UTR1 – NAD(+) kinase in Saccharomyces cerevisiae

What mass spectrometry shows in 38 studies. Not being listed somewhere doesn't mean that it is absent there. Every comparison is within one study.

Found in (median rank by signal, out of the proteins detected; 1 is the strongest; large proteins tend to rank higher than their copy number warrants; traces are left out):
- cultured cells [#2000 of 3800 (31 studies, middle half 1500 to 2500)]

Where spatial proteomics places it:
- nucleus [yeast cells]
- cytosol [yeast cells]

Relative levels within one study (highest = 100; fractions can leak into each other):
- fractions of cultured cells: 100 kDa filter retentate 100, 30 kDa filter retentate 63, 50 kDa filter retentate 39

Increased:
- UPF3 deletion vs wild type [Saccharomyces cerevisiae cells]: 1.5-fold (n=4)

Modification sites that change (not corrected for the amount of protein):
- S451 phosphorylation (P21373): 8 days of starvation vs exponential growth, both untreated [Saccharomyces cerevisiae cells grown in SD medium]: quantified only in day 8 untreated (n=3)
- S499 phosphorylation (P21373): starvation vs exponential growth [Saccharomyces cerevisiae BY4741 cells]: 2-fold higher (n=2)
- S519 phosphorylation (P21373): rapamycin for 1 h vs untreated, in npr1 deletion cells [Saccharomyces cerevisiae cells grown in synthetic dextrose complete medium]: 2.5-fold lower (n=3)
- S519 phosphorylation (P21373): nitrogen starvation vs exponential growth, wild type [Saccharomyces cerevisiae wild-type cells grown in synthetic dextrose complete medium]: 3.1-fold lower (n=6)
- S59 phosphorylation (P21373): nitrogen starvation vs exponential growth, wild type [Saccharomyces cerevisiae wild-type cells grown in synthetic dextrose complete medium]: 6.3-fold lower (n=6)
- S61 phosphorylation (P21373): nitrogen starvation vs exponential growth, wild type [Saccharomyces cerevisiae wild-type cells grown in synthetic dextrose complete medium]: 1.5-fold lower (n=6)
- S74 phosphorylation (P21373): nitrogen starvation vs exponential growth, wild type [Saccharomyces cerevisiae wild-type cells grown in synthetic dextrose complete medium]: 8.3-fold lower (n=6)
- S98 phosphorylation (P21373): starvation vs exponential growth [Saccharomyces cerevisiae BY4741 cells]: 52-fold higher (n=2)